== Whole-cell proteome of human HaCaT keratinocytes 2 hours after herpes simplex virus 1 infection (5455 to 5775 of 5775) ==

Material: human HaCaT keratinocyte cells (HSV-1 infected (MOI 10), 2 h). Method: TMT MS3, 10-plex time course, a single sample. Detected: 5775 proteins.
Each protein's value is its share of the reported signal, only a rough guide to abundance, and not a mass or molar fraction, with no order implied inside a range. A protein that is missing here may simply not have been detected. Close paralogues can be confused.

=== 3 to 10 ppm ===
ABITRAM [Q9NX38]; ACAD11 [Q709F0]; ACADS [P16219]; ACD [Q96AP0]; ADAM17 [P78536]; ADGRA3 [Q8IWK6]; AFG1L [Q8WV93]; AIF1L [Q9BQI0]; ALG3 [Q92685]; ANGPTL3 [Q9Y5C1]; ANKRD10 [Q9NXR5]; ANKRD40 [Q6AI12]; ANKRD49 [Q8WVL7]; ANKRD50 [Q9ULJ7]; AP5S1 [Q9NUS5]; AP5Z1 [O43299]; ARFRP1 [Q13795]; ARHGEF17 [Q96PE2]; ARVCF [O00192]; ATAD2B [Q9ULI0]; ATN1 [P54259]; ATP13A2 [Q9NQ11]; ATP13A3 [Q9H7F0]; ATP9A [O75110]; ATXN3 [P54252]; AVEN [Q9NQS1]; AVL9 [Q8NBF6]; BMAL1 [O00327]; BORCS7 [Q96B45]; BRAT1 [Q6PJG6].
BRWD1 [Q9NSI6]; BTBD1 [Q9H0C5]; C15orf39 [Q6ZRI6]; C18orf21 [Q32NC0]; C19orf47 [Q8N9M1]; C4B [P0C0L5]; CABIN1 [Q9Y6J0]; CAMKK1 [Q8N5S9]; CASP8AP2 [Q9UKL3]; CAV2 [P51636]; CBX1 [P83916]; CCDC14 [Q49A88]; CCDC82 [Q8N4S0]; CCPG1 [Q9ULG6]; CD320 [Q9NPF0]; CDK2AP2 [O75956]; CENPS [Q8N2Z9]; CEP41 [Q9BYV8]; CEPT1 [Q9Y6K0]; CHFR [Q96EP1]; CHMP7 [Q8WUX9]; CHST11 [Q9NPF2]; CHST3 [Q7LGC8]; CHUK [O15111]; CIAO2B [Q9Y3D0]; CLNS1A [P54105]; COMP [P49747]; COP1 [Q8NHY2]; COX7A2 [P14406]; CYBA [P13498].
DDHD2 [O94830]; DERPC [P0CG12]; DIP2A [Q14689]; DIS3L [Q8TF46]; DMAC2L [Q99766]; DOP1B [Q9Y3R5]; DPYD [Q12882]; DTD2 [Q96FN9]; DYM [Q7RTS9]; EFEMP1 [Q12805]; ELF3 [P78545]; ELMO3 [Q96BJ8]; ELP4 [Q96EB1]; EPC1 [Q9H2F5]; ERGIC2 [Q96RQ1]; ESPL1 [Q14674]; FAM111A [Q96PZ2]; FAM83F [Q8NEG4]; FBLL1 [A6NHQ2]; FBXO3 [Q9UK99]; FBXW5 [Q969U6]; FBXW9 [Q5XUX1]; FHIP2B [Q86V87]; FOXO3 [O43524]; FOXP4 [Q8IVH2]; FRS2 [Q8WU20]; GAB2 [Q9UQC2]; GATA2 [P23769]; GCSH [P23434]; GID8 [Q9NWU2].
GLRX [P35754]; GPBP1 [Q86WP2]; GPR89A [B7ZAQ6]; GPX1 [P07203]; GRB7 [Q14451]; GSTM3 [P21266]; GTF3C2 [Q8WUA4]; GYPA [P02724]; H2AC18 [Q6FI13]; HCAR2 [Q8TDS4]; HGH1 [Q9BTY7]; HINT3 [Q9NQE9]; HLA-B [P01889]; HMGCR [P04035]; HMGXB4 [Q9UGU5]; IBTK [Q9P2D0]; IFRD2 [Q12894]; IFT122 [Q9HBG6]; IFT25 [Q9Y547]; IFT43 [Q96FT9]; IL1RAP [Q9NPH3]; INTS12 [Q96CB8]; IRF2BP1 [Q8IU81]; ITGA5 [P08648]; ITGB1BP1 [O14713]; JAG1 [P78504]; KIAA0319L [Q8IZA0]; KLHL11 [Q9NVR0]; KMT2E [Q8IZD2]; KXD1 [Q9BQD3].
L1CAM [P32004]; LAMTOR3 [Q9UHA4]; LENG8 [Q96PV6]; LMO4 [P61968]; LRCH4 [O75427]; LRRC45 [Q96CN5]; LRRC8C [Q8TDW0]; LSM1 [O15116]; LTBP3 [Q9NS15]; MARCHF6 [O60337]; MARF1 [Q9Y4F3]; MB21D2 [Q8IYB1]; MCM8 [Q9UJA3]; MCRIP2 [Q9BUT9]; MECOM [Q03112]; MKNK1 [Q9BUB5]; MLLT10 [P55197]; MMS22L [Q6ZRQ5]; MRPL20 [Q9BYC9]; MT-CO2 [P00403]; MTF1 [Q14872]; MTFP1 [Q9UDX5]; MTFR2 [Q6P444]; MTMR3 [Q13615]; MYH16 [Q9H6N6]; MZT2B [Q6NZ67]; NAA40 [Q86UY6]; NADSYN1 [Q6IA69]; NDE1 [Q9NXR1]; NEB [P20929].
NEK4 [P51957]; NEMP1 [O14524]; NFATC2IP [Q8NCF5]; NFATC3 [Q12968]; NGRN [Q9NPE2]; NMT2 [O60551]; OSBPL10 [Q9BXB5]; OSBPL7 [Q9BZF2]; PDCL [Q13371]; PDE4D [Q08499]; PEX6 [Q13608]; PHKA2 [P46019]; PHLPP1 [O60346]; PHYH [O14832]; PIAS2 [O75928]; PLAU [P00749]; PLCD1 [P51178]; PLD2 [O14939]; PNKD [Q8N490]; PPP1R11 [O60927]; PPP1R14B [Q96C90]; PPP2CA [P67775]; PPP4C [P60510]; PRICKLE1 [Q96MT3]; PRKCA [P17252]; PRPF39 [Q86UA1]; PRR12 [Q9ULL5]; PSEN1 [P49768]; PTGS2 [P35354]; RAB11FIP4 [Q86YS3].
RANBP10 [Q6VN20]; RAP1GAP [P47736]; RBM33 [Q96EV2]; REST [Q13127]; RFFL [Q8WZ73]; RHBDF2 [Q6PJF5]; RIN2 [Q8WYP3]; RIN3 [Q8TB24]; RNF138 [Q8WVD3]; RNF168 [Q8IYW5]; RNF2 [Q99496]; RNF25 [Q96BH1]; RNF34 [Q969K3]; RUFY3 [Q7L099]; RWDD1 [Q9H446]; SAMD4B [Q5PRF9]; SBF2 [Q86WG5]; SCAI [Q8N9R8]; SCLT1 [Q96NL6]; SEC24B [O95487]; SEMA5A [Q13591]; SENP7 [Q9BQF6]; SH2D3A [Q9BRG2]; SHPK [Q9UHJ6]; SHPRH [Q149N8]; SLC25A30 [Q5SVS4]; SLC33A1 [O00400]; SLC35F6 [Q8N357]; SLC39A10 [Q9ULF5]; SLC7A6OS [Q96CW6].
SLFN13 [Q68D06]; SNRNP27 [Q8WVK2]; SNX11 [Q9Y5W9]; SNX7 [Q9UNH6]; SOCS6 [O14544]; SP110 [Q9HB58]; SP2 [Q02086]; SPA17 [Q15506]; SPATA20 [Q8TB22]; SPG7 [Q9UQ90]; SPICE1 [Q8N0Z3]; STON2 [Q8WXE9]; SUFU [Q9UMX1]; SUV39H2 [Q9H5I1]; TAB2 [Q9NYJ8]; TADA2A [O75478]; TAF1B [Q53T94]; TAMM41 [Q96BW9]; TBC1D10A [Q9BXI6]; TBC1D22B [Q9NU19]; TBCCD1 [Q9NVR7]; TCHP [Q9BT92]; TDRKH [Q9Y2W6]; TELO2 [Q9Y4R8]; TEPSIN [Q96N21]; TFPI2 [P48307]; TGS1 [Q96RS0]; THSD4 [Q6ZMP0]; TICAM1 [Q8IUC6]; TINAGL1 [Q9GZM7].
TJAP1 [Q5JTD0]; TMEM186 [Q96B77]; TOMM7 [Q9P0U1]; TOP3A [Q13472]; TPGS2 [Q68CL5]; TPST1 [O60507]; TRAPPC10 [P48553]; TRDMT1 [O14717]; TRIM14 [Q14142]; TSSC4 [Q9Y5U2]; UBE2J1 [Q9Y385]; UBE3B [Q7Z3V4]; UBE3D [Q7Z6J8]; ULBP3 [Q9BZM4]; UNC119B [A6NIH7]; UROD [P06132]; USP13 [Q92995]; USP19 [O94966]; USP43 [Q70EL4]; USP54 [Q70EL1]; VDR [P11473]; VEZT [Q9HBM0]; VPS13B [Q7Z7G8]; WDCP [Q9H6R7]; WDFY3 [Q8IZQ1]; WDR35 [Q9P2L0]; WDR59 [Q6PJI9]; WHAMM [Q8TF30]; YAE1 [Q9NRH1]; ZBTB14 [O43829].
ZCCHC9 [Q8N567]; ZFHX3 [Q15911]; ZFP36L2 [P47974]; ZFYVE1 [Q9HBF4]; ZFYVE26 [Q68DK2]; ZKSCAN1 [P17029]; ZNF131 [P52739]; ZNF24 [P17028]; ZNF532 [Q9HCE3]; ZNHIT2 [Q9UHR6].

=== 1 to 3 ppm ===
ACTR8 [Q9H981]; ADCY9 [O60503]; AHDC1 [Q5TGY3]; ARHGAP10 [A1A4S6]; ARL2 [P36404]; DCAF12 [Q5T6F0]; EPHB4 [P54760]; ERCC6L2 [Q5T890]; FAM120B [Q96EK7]; FAM210B [Q96KR6]; FHL1 [Q13642]; FNTA [P49354]; GSE1 [Q14687].
LAMB2 [P55268]; LIN9 [Q5TKA1]; MAP2K5 [Q13163]; MICALL2 [Q8IY33]; NEK1 [Q96PY6]; NSD1 [Q96L73]; PARS2 [Q7L3T8]; PKNOX1 [P55347]; PPTC7 [Q8NI37]; RAB5A [P20339]; RTN4 [Q9NQC3]; SLC16A7 [O60669]; SPOP [O43791].
SPPL2A [Q8TCT8]; SPRTN [Q9H040]; SSBP3 [Q9BWW4]; STX12 [Q86Y82]; TLE1 [Q04724]; TNRC18 [O15417]; TRABD [Q9H4I3]; TRAF6 [Q9Y4K3]; UNC13B [O14795]; XK [P51811]; ZBED1 [O96006]; ZNF12 [P17014]; ZNF484 [Q5JVG2].
ZNF581 [Q9P0T4]; ZNF814 [B7Z6K7].